**adenine phosphoribosyltransferase (NCU02090) in Neurospora crassa**

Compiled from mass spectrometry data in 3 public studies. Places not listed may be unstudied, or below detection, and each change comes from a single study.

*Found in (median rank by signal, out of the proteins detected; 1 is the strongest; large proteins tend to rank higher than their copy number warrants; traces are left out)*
  cultured cells | no. 1100 of 3200 (2 studies, 690 to 1500)
  mycelium | no. 1700 of 3600 (1 study)
  conidia | no. 1900 of 3600 (1 study)